# Homo sapiens REG1A – Lithostathine-1-alpha

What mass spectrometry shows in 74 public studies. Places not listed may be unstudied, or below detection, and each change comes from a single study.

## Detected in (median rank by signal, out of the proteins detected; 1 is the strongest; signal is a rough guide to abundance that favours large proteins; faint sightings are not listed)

* exocrine pancreas | #18 of 5800 (2 studies, 5 to 31)
* municipal wastewater influent (microbial community with Homo sapiens) | #29 of 9000 (1 study)
* pancreatic islets | #110 of 4100 (4 studies, 43 to 230)
* feces | #52 of 610 (1 study)
* pancreas | #210 of 3600 (6 studies, 69 to 1200)
* stool | #71 of 370 (1 study)
* urine | #100 of 730 (15 studies, middle half 58 to 170)
* exocrine pancreas parenchyma | #210 of 2500 (1 study)
* feces (microbial community with Homo sapiens) | #77 of 220 (4 studies, 30 to 230)
* ileum | #310 of 3500 (1 study)
* pancreatic tumor | #500 of 5100 (4 studies, 180 to 720)
* jejunal mucosa | #640 of 6400 (1 study)
* intestine | #410 of 2200 (1 study)
* LS174T cells | #700 of 3500 (1 study)
* blood plasma | #420 of 710 (4 studies, 130 to 510)
* gut microbiome (microbial community with Homo sapiens) | #530 of 790 (1 study)
* aqueous humor | #770 of 1500 (2 studies, 750 to 790)
* appendix | #1000 of 2000 (1 study)
* terminal ileum | #890 of 1500 (1 study)
* amniotic fluid | #1000 of 1800 (1 study)
* surgical drain fluid | #980 of 1700 (1 study)
* ascending colon | #1200 of 2300 (1 study)
* colon mucosa | #2100 of 4900 (1 study)
* pancreatic stroma | #1400 of 2000 (1 study)
* colon | #2900 of 5800 (2 studies, 1700 to 4000)
* skull | #2200 of 3300 (1 study)
* kidney cortex | #3200 of 6200 (1 study)
* esophagus | #3300 of 6000 (1 study)
* colorectal tumor | #2800 of 4000 (3 studies, 1900 to 3000)
* liver | #3000 of 4600 (1 study)
* kidney | #3600 of 6400 (1 study)
* bile duct | #3100 of 4600 (1 study)
* jejunal enterocytes | #4100 of 6200 (1 study)

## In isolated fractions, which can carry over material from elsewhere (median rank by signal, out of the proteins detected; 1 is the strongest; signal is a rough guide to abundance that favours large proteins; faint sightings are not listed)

* urine, light chain extract | #24 of 160 (1 study)
* wastewater, soluble fraction (Homo sapiens with Sus scrofa with Gallus gallus with Bos taurus with Rattus norvegicus with Mus musculus) | #90 of 620 (1 study)
* blood plasma, perchloric acid-soluble fraction | #110 of 660 (1 study)
* blood plasma, depleted of abundant proteins | #320 of 2000 (2 studies, 120 to 530)

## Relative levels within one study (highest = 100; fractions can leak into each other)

* HCC1569 cells 100, BT-549 cells 12, HCC1937 cells 9, HCC1954 cells 9, down to LCC2 cells 7

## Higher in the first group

* ascending colon biopsies from pediatric patients | Crohn's disease affected area vs control | 6.8× (n=32)
* ascending colon biopsies from pediatric patients | ulcerative colitis affected area vs control | 5.3× (n=30)
* urine of adult people | CKD stage 5 vs healthy controls | 3.5× (n=6)
* urine of adult people | CKD stage 5 vs CKD stage 1 | 3.6× (n=9)
* urine of people in living kidney transplantation | recipients 4 weeks after transplantation vs donors before transplantation | 3.4× (n=23)
* urine of people in living kidney transplantation | recipients 1 year after transplantation vs donors before transplantation | 5.7× (n=4)

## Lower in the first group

* extracellular vesicles isolated from human amniotic fluid | term vs second trimester gestation | quantified only in Second trimester (n=6)
* high-abundance-protein-depleted serum from adult humans | COVID-19 patients vs healthy controls | 1.3× (n=7)
* serum from human adults depleted of abundant proteins | 4 months after COVID-19 vs acute phase | 1.5× (n=16)
* microdissected parenchymal regions of pancreas from pancreatic ductal adenocarcinoma patients | neoplastic parenchyma vs histologically healthy acinar parenchyma | 48× (n=9)
* fresh-frozen tumour tissue from patients with liver or bile duct cancers | hepatocellular carcinoma vs intrahepatic cholangiocarcinoma on normal liver | 1.7× (n=6)
* formalin-fixed paraffin-embedded pancreas tissue from people | pancreatic ductal adenocarcinoma vs normal | 51× (n=9)

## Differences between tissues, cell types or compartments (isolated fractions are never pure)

* Homo sapiens | ductal organoids vs exocrine tissue | 160× lower (n=2)
* Homo sapiens | islets vs exocrine tissue, non-pregnant | 9× lower (n=6)